# CNOT1 – CCR4-NOT transcription complex subunit 1, Chlorocebus sabaeus [A0A0D9QXG4]

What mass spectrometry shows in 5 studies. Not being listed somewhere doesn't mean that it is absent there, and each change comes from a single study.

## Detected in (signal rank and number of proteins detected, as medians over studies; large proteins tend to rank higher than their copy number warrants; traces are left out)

* Vero E6 cells | no. 870 of 5100 (2 studies, 600 to 1200)
* Vero E6 cells (Chlorocebus sabaeus with Severe acute respiratory syndrome coronavirus 2) | no. 1200 of 4300 (4 studies, 740 to 1500)
* COS-7 cells | no. 2100 of 7900 (1 study)